## Human HCT116 colorectal carcinoma lysate proteins captured by His-tagged PARP10 versus cobalt resin alone

PARP10 is a mono-ADP-ribosyltransferase that attaches single ADP-ribose units to target proteins. Recombinant His-tagged PARP10 was immobilized on cobalt resin and incubated with a soluble lysate of HCT116 human colorectal carcinoma cells. After washing, the bound proteins were compared with those retained by resin incubated with lysate but without PARP10. The pull-down was used to check interaction partners among candidate PARP10 substrates found by thermal stability profiling.

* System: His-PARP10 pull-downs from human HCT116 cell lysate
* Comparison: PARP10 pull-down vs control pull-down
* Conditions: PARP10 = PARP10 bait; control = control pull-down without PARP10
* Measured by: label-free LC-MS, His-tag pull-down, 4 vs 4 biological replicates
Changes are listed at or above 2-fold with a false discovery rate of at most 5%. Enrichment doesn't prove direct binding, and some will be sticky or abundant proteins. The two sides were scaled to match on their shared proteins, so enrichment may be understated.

Of 3123 proteins compared, 67 were enriched.

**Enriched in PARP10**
PARP10: 520x, 4/4 agree; IMPDH1: 18x, 4/4 agree; DECR1: 16x, 4/4 agree; IMPDH2: 15x, 4/4 agree; HSD17B10: 11x, 4/4 agree; SSBP1: 11x, 4/4 agree; CPNE7: 4.7x, 4/4 agree; CNOT6L: 4.7x, 3/3 agree; DERPC: 3.4x, 4/4 agree; NFS1: 3x, 4/4 agree; TARS1: 3x, 2/2 agree; GABARAPL2: 3x, 4/4 agree; MED15: 2.9x, 4/4 agree; RAB8A: 2.8x, 4/4 agree; TXNDC17: 2.6x, 2/2 agree; FOXRED1: 2.5x, 4/4 agree; MED25: 2.5x, 4/4 agree; CC2D1A: 2.4x, 4/4 agree; CAMSAP3: 2.4x, 4/4 agree; RPA2: 2.3x, 4/4 agree; UBE2I: 2.3x, 4/4 agree; NLE1: 2.2x, 3/3 agree; ACAD9: 2.2x, 4/4 agree.
DNAJB4: 2.2x, 4/4 agree; CMC1: 2.2x, 4/4 agree; ACADVL: 2.2x, 4/4 agree; ABHD14B: 2.2x, 4/4 agree; DNAJA3: 2.2x, 4/4 agree; SMU1: 2.1x, 3/3 agree; ARMT1: 2.1x, 2/2 agree; UBE2D3/UBE2D2: 2.1x, 4/4 agree; UBE2V1: 2.1x, 2/2 agree; APEX1: 2.1x, 4/4 agree; SCAMP3: 2.1x, 4/4 agree; DLG1: 2.1x, 4/4 agree; YEATS2: 2.1x, 3/3 agree; FAHD1: 2.1x, 3/3 agree; VPS33B: 2.1x, 4/4 agree; TK1: 2.1x, 4/4 agree; SIL1: 2.1x, 3/3 agree; POLDIP2: 2.1x, 4/4 agree; IRF2BP2: 2.1x, 3/3 agree; PGD: 2x, 4/4 agree; IFT74: 2x, 4/4 agree; NPEPPS: 2x, 4/4 agree; FDPS: 2x, 4/4 agree.
EIF1: 2x, 4/4 agree; MED31: 2x, 4/4 agree.

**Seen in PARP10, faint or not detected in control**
ZNF503: 4/4 replicates; HDAC7: 4/4 replicates; H3-3A/H3-4/H3-5: 4/4 replicates; GTF2A2: 4/4 replicates; PDCD10: 4/4 replicates; RAP1B/RAP1A: 4/4 replicates; NAA25: 4/4 replicates; BID: 4/4 replicates.
EEF1AKMT2: 4/4 replicates; PROSER2: 4/4 replicates; EARS2: 4/4 replicates; MVK: 4/4 replicates; MED21: 4/4 replicates; FIS1: 4/4 replicates; GRB10: 4/4 replicates; SNX27: 4/4 replicates.
LSM5: 4/4 replicates; SDHA: 4/4 replicates; MTFR1L: 4/4 replicates.

PARP10, the bait, is by far the most enriched protein. Both inosine-5'-monophosphate dehydrogenase isoforms, IMPDH1 and IMPDH2, are strongly enriched, along with several mitochondrial matrix proteins such as DECR1, HSD17B10 and SSBP1. Because the bait met whole-cell lysate, some captured proteins, including mitochondrial ones, may bind it after lysis or only indirectly, not in intact cells.